Arabidopsis thaliana RABA2A – Ras-related protein RABA2a [O04486]

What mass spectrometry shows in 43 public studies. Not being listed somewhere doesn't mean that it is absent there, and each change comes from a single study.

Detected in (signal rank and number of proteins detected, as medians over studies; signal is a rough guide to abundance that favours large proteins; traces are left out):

* seed	no. 350 of 7800 (1 study)
* leaf epidermis	no. 970 of 3700 (1 study)
* rosette	no. 990 of 3800 (3 studies, 660 to 2400)
* leaf epidermis (Arabidopsis thaliana with Fusarium graminearum)	no. 980 of 3600 (1 study)
* seedling (Arabidopsis thaliana with Actinacidiphila bryophytorum)	no. 850 of 2400 (1 study)
* seedling (Arabidopsis thaliana with Actinacidiphila cocklensis)	no. 870 of 2400 (1 study)
* seedling	no. 1500 of 4000 (11 studies, middle half 1000 to 2000)
* root	no. 1900 of 5700 (6 studies, 320 to 3500)
* cell suspension culture	no. 1900 of 4800 (1 study)
* whole plant	no. 2100 of 5600 (4 studies, 1700 to 4400)
* leaf	no. 1400 of 2500 (7 studies, 420 to 1700)
* shoot	no. 2300 of 4400 (5 studies, 520 to 2900)
* cultured cells	no. 2300 of 3500 (3 studies, 1500 to 2400)

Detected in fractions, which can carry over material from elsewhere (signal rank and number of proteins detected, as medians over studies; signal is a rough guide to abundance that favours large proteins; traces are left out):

* root, plasma membrane	no. 640 of 4800 (1 study)
* cultured cells, clathrin-coated vesicles	no. 630 of 3400 (1 study)
* shoot, thylakoids	no. 550 of 2600 (1 study)
* leaf, membranes	no. 700 of 2600 (1 study)

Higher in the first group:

* imbibed (48 h) vs after-ripened seeds, monosomal fraction [seeds of Arabidopsis thaliana accession Col-0]: 6.7-fold (n=3)
* imbibed (48 h) vs freshly harvested seeds, polysomal fraction [seeds of Arabidopsis thaliana accession Col-0]: 3.9-fold (n=3)
* imbibed (48 h) vs after-ripened seeds, monosomal fraction [seeds of Arabidopsis thaliana accession Cvi-0]: 2.2-fold (n=3)

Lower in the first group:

* Cvi-0 vs Col-0, imbibed seeds, monosomal fraction [seeds of Arabidopsis thaliana accession Cvi-0 vs seeds of Arabidopsis thaliana accession Col-0]: 2-fold (n=3)
* Cvi-0 vs Col-0, imbibed seeds, polysomal fraction [seeds of Arabidopsis thaliana accession Cvi-0 vs seeds of Arabidopsis thaliana accession Col-0]: 2.6-fold (n=3)
* carbon starvation vs control with carbon [Arabidopsis thaliana Col-0 plants]: 1.8-fold (n=4)
* nitrogen starvation vs control with nitrogen [Arabidopsis thaliana Col-0 plants]: 2-fold (n=4)
* carbon starvation vs control with carbon, in atg7 knockout [Arabidopsis thaliana plants]: 2-fold (n=4)
* carbon starvation vs control with carbon, in atg8 nine-gene mutant [Arabidopsis thaliana plants]: 3.8-fold (n=4)

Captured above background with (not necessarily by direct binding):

* BIN2-YFP-TurboID vs YFP-YFP-TurboID proximity labeling [transgenic Arabidopsis thaliana seedlings expressing TurboID fusions, grown 16 days on 14N or 15N medium]: 5.1-fold (n=2)